# GLB1L2 – Beta-galactosidase, Gallus gallus

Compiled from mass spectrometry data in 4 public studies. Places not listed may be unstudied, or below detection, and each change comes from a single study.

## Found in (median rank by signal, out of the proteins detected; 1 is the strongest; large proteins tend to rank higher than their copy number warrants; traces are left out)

• DT40 cells; #2600 of 5100 (2 studies, 1900 to 3300)
• chondrogenic micromass culture; #3600 of 5900 (1 study)

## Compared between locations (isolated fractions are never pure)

• Gallus gallus embryo cells | migrasomes (collagen) vs cell body | 3-fold higher (n=3)